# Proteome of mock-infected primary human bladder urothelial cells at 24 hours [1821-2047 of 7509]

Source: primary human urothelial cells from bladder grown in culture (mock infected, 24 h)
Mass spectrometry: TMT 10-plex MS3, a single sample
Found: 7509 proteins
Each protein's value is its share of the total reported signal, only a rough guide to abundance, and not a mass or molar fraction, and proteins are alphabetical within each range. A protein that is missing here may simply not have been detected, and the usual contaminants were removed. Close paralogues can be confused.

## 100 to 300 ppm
gene	protein
ABCF3	ATP-binding cassette sub-family F member 3
ABR	Active breakpoint cluster region-related protein
ABRAXAS2	BRISC complex subunit Abraxas 2
ACAD9	Complex I assembly factor ACAD9, mitochondrial
ACTR1A	Alpha-centractin
ACTR1B	Beta-centractin
AKR1B1	Aldo-keto reductase family 1 member B1
ALDH1B1	Aldehyde dehydrogenase X, mitochondrial
ANAPC5	Anaphase-promoting complex subunit 5
AP3M1	AP-3 complex subunit mu-1
APLP2	Amyloid beta precursor like protein 2
APPL1	DCC-interacting protein 13-alpha
APRT	Adenine phosphoribosyltransferase
ARMT1	Damage-control phosphatase ARMT1
ASAP1	Arf-GAP with SH3 domain, ANK repeat and PH domain-containing protein 1
ASL	Argininosuccinate lyase
ATP5PF	ATP synthase peripheral stalk subunit F6, mitochondrial
BAX	Apoptosis regulator BAX
BLVRA	Biliverdin reductase A
BTF3L4	Transcription factor BTF3 homolog 4
C12orf57	Protein C10
CAPS	Calcyphosin
CARM1	Histone-arginine methyltransferase CARM1
CDC27	Cell division cycle protein 27 homolog
CDK5RAP3	CDK5 regulatory subunit-associated protein 3
CDKAL1	Threonylcarbamoyladenosine tRNA methylthiotransferase
CEP55	Centrosomal protein of 55 kDa
CHCHD3	MICOS complex subunit MIC19
CHLSN	Protein cholesin
CHUK	Inhibitor of nuclear factor kappa-B kinase subunit alpha
CIP2A	Protein CIP2A
CLTB	Clathrin light chain B
COMT	Catechol O-methyltransferase
CORO1B	Coronin-1B
CORO2A	Coronin-2A
COX5B	Cytochrome c oxidase subunit 5B, mitochondrial
CPOX	Oxygen-dependent coproporphyrinogen-III oxidase, mitochondrial
CPT2	Carnitine O-palmitoyltransferase 2, mitochondrial
CRMP1	Dihydropyrimidinase-related protein 1
CROCC	Rootletin
CROT	Peroxisomal carnitine O-octanoyltransferase
CRYL1	Lambda-crystallin homolog
CRYZ	Quinone oxidoreductase
CSNK1A1	Casein kinase I isoform alpha
CSTF2T	Cleavage stimulation factor subunit 2 tau variant
CTCF	Transcriptional repressor CTCF
CUX1	Homeobox protein cut-like 1
CYP51A1	Lanosterol 14-alpha demethylase
DAZAP1	DAZ-associated protein 1
DCTN4	Dynactin subunit 4
DDR1	Epithelial discoidin domain-containing receptor 1
DDX6	Probable ATP-dependent RNA helicase DDX6
DEK	Protein DEK
DENR	Density-regulated protein
DGLUCY	D-glutamate cyclase, mitochondrial
DHCR7	7-dehydrocholesterol reductase
DHFR	Dihydrofolate reductase
DHRS2	Dehydrogenase/reductase SDR family member 2, mitochondrial
DLAT	Dihydrolipoyllysine-residue acetyltransferase component of pyruvate dehydrogenase complex, mitochondrial
DLGAP4	Disks large-associated protein 4
DNAJB11	DnaJ homolog subfamily B member 11
DTYMK	Thymidylate kinase
EDF1	Endothelial differentiation-related factor 1
EHMT1	Histone-lysine N-methyltransferase EHMT1
ERCC6	DNA excision repair protein ERCC-6
ESF1	ESF1 homolog
EXOC3	Exocyst complex component 3
FAM120B	Constitutive coactivator of peroxisome proliferator-activated receptor gamma
FCHO2	F-BAR domain only protein 2
FEN1	Flap endonuclease 1
FGFBP1	Fibroblast growth factor-binding protein 1
FLRT3	Leucine-rich repeat transmembrane protein FLRT3
FNTA	Protein farnesyltransferase/geranylgeranyltransferase type-1 subunit alpha
FOXK1	Forkhead box protein K1
GALE	UDP-glucose 4-epimerase
GBP6	Guanylate-binding protein 6
GIPC1	PDZ domain-containing protein GIPC1
GMPR2	GMP reductase 2
GNPNAT1	Glucosamine 6-phosphate N-acetyltransferase
GOLGA1	Golgin subfamily A member 1
GRB2	Growth factor receptor-bound protein 2
GTF2E2	Transcription initiation factor IIE subunit beta
HBS1L	HBS1-like protein
HMGB2	High mobility group protein B2
HNRNPH3	Heterogeneous nuclear ribonucleoprotein H3
IKBKG	NF-kappa-B essential modulator
INPPL1	Phosphatidylinositol 3,4,5-trisphosphate 5-phosphatase 2
ITCH	E3 ubiquitin-protein ligase Itchy homolog
ITPA	Inosine triphosphate pyrophosphatase
ITPRID2	Protein ITPRID2
ITSN1	Intersectin-1
JAG1	Protein jagged-1
KIF13A	Kinesin-like protein KIF13A
KIF4A	Chromosome-associated kinesin KIF4A
KLC3	Kinesin light chain 3
KNOP1	Lysine-rich nucleolar protein 1
LARP4B	La-related protein 4B
LPCAT2	Lysophosphatidylcholine acyltransferase 2
LRRFIP2	Leucine-rich repeat flightless-interacting protein 2
MACROH2A2	Core histone macro-H2A.2
MAGOHB	Protein mago nashi homolog 2
MARK1	Serine/threonine-protein kinase MARK1
MBNL1	Muscleblind-like protein 1
MCMBP	Mini-chromosome maintenance complex-binding protein
MED14	Mediator of RNA polymerase II transcription subunit 14
METTL3	N(6)-adenosine-methyltransferase catalytic subunit METTL3
MIOS	GATOR2 complex protein MIOS
MMP14	Matrix metalloproteinase-14
MRPL1	Large ribosomal subunit protein uL1m
MTIF2	Translation initiation factor IF-2, mitochondrial
NAP1L4	Nucleosome assembly protein 1-like 4
NBN	Nibrin
NHLRC2	NHL repeat-containing protein 2
NHS	Actin remodeling regulator NHS
NHSL1	NHS-like protein 1
NUDT12	NAD-capped RNA hydrolase NUDT12
NUP54	Nucleoporin p54
OXSR1	Serine/threonine-protein kinase OSR1
PARD3	Partitioning defective 3 homolog
PCNP	PEST proteolytic signal-containing nuclear protein
PDCD5	Programmed cell death protein 5
PDE12	2',5'-phosphodiesterase 12
PDIA5	Protein disulfide-isomerase A5
PEX14	Peroxisomal membrane protein PEX14
PFKFB2	6-phosphofructo-2-kinase/fructose-2,6-bisphosphatase 2
PGLS	6-phosphogluconolactonase
PGP	Glycerol-3-phosphate phosphatase
PLD1	Phospholipase D1
PLEKHA5	Pleckstrin homology domain-containing family A member 5
PMPCB	Mitochondrial-processing peptidase subunit beta
POLD1	DNA polymerase delta catalytic subunit
PPIL1	Peptidyl-prolyl cis-trans isomerase-like 1
PPIL2	RING-type E3 ubiquitin-protein ligase PPIL2
PPM1B	Protein phosphatase 1B
PPP1CB	Serine/threonine-protein phosphatase PP1-beta catalytic subunit
PPP3R1	Calcineurin subunit B type 1
PRPF40A	Pre-mRNA-processing factor 40 homolog A
PSMB2	Proteasome subunit beta type-2
PSME3	Proteasome activator complex subunit 3
PTCD3	Small ribosomal subunit protein mS39
PTGES3	Prostaglandin E synthase 3
PTK2B	Protein-tyrosine kinase 2-beta
PTK7	Inactive tyrosine-protein kinase 7
PTPA	Serine/threonine-protein phosphatase 2A activator
RAB14	Ras-related protein Rab-14
RAE1	mRNA export factor RAE1
RALY	RNA-binding protein Raly
RANBP3	Ran-binding protein 3
RAP1B	Ras-related protein Rap-1b
RASAL2	Ras GTPase-activating protein nGAP
RB1	Retinoblastoma-associated protein
RBM4	RNA-binding protein 4
RCC1	Regulator of chromosome condensation
RELCH	RAB11-binding protein RELCH
RPL7L1	Ribosomal protein uL30-like
RPS25	Small ribosomal subunit protein eS25
RPS4Y1	Small ribosomal subunit protein eS4, Y isoform 1
RPTOR	Regulatory-associated protein of mTOR
RTF1	RNA polymerase-associated protein RTF1 homolog
SBF1	Myotubularin-related protein 5
SCYL1	N-terminal kinase-like protein
SEC61A1	Protein transport protein Sec61 subunit alpha isoform 1
SEPHS1	Selenide, water dikinase 1
SEPT10	Septin 10, isoform CRA_c
SERPINB8	Serpin B8
SH3KBP1	SH3 domain-containing kinase-binding protein 1
SIN3A	Paired amphipathic helix protein Sin3a
SKIC8	Superkiller complex protein 8
SLC16A3	Monocarboxylate transporter 4
SLC25A12	Electrogenic aspartate/glutamate antiporter SLC25A12, mitochondrial
SLC25A13	Electrogenic aspartate/glutamate antiporter SLC25A13, mitochondrial
SLC25A6	ADP/ATP translocase 3
SLC27A4	Long-chain fatty acid transport protein 4
SMU1	WD40 repeat-containing protein SMU1
SNRPB2	U2 small nuclear ribonucleoprotein B''
SNX9	Sorting nexin-9
SPCS2	Signal peptidase complex subunit 2
SQSTM1	Sequestosome-1
SRSF10	Serine/arginine-rich splicing factor 10
SRSF2	Serine/arginine-rich splicing factor 2
SRSF5	Serine/arginine-rich splicing factor 5
SSH1	Protein phosphatase Slingshot homolog 1
STAG2	Cohesin subunit SA-2
STK26	Serine/threonine-protein kinase 26
STK39	STE20/SPS1-related proline-alanine-rich protein kinase
STRN3	Striatin-3
STXBP3	Syntaxin-binding protein 3
SUMF2	Sulfatase-modifying factor 2
SUN2	SUN domain-containing protein 2
SUPV3L1	ATP-dependent RNA helicase SUPV3L1, mitochondrial
SURF6	Surfeit locus protein 6
SYNE1	Nesprin-1
TACC1	Transforming acidic coiled-coil-containing protein 1
TBC1D2	TBC1 domain family member 2A
TBC1D23	TBC1 domain family member 23
TBK1	Serine/threonine-protein kinase TBK1
THOC1	THO complex subunit 1
TMEM87A	Transmembrane protein 87A
TNIK	TRAF2 and NCK-interacting protein kinase
TOM1L2	TOM1-like protein 2
TOP3B	DNA topoisomerase 3-beta-1
TPM4	Tropomyosin alpha-4 chain
TRAF6	TNF receptor-associated factor 6
TRIP6	Thyroid receptor-interacting protein 6
TRMT1	tRNA (guanine(26)-N(2))-dimethyltransferase
TRPM4	Transient receptor potential cation channel subfamily M member 4
TSG101	Tumor susceptibility gene 101 protein
TXNDC12	Thioredoxin domain-containing protein 12
TXNDC17	Thioredoxin domain-containing protein 17
UBE2H	Ubiquitin-conjugating enzyme E2 H
UBE2L3	Ubiquitin-conjugating enzyme E2 L3
UBXN1	UBX domain-containing protein 1
UBXN4	UBX domain-containing protein 4
UQCRB	Cytochrome b-c1 complex subunit 7
UQCRFS1	Cytochrome b-c1 complex subunit Rieske, mitochondrial
VAT1	Synaptic vesicle membrane protein VAT-1 homolog
VPS53	Vacuolar protein sorting-associated protein 53 homolog
WAPL	Wings apart-like protein homolog
WASL	Actin nucleation-promoting factor WASL
WDR5	WD repeat-containing protein 5
WDR75	WD repeat-containing protein 75
WRNIP1	ATPase WRNIP1
YTHDF3	YTH domain-containing family protein 3
ZC3H4	Zinc finger CCCH domain-containing protein 4
ZDHHC5	Palmitoyltransferase ZDHHC5
ZNF385A	Zinc finger protein 385A
ZNFX1	NFX1-type zinc finger-containing protein 1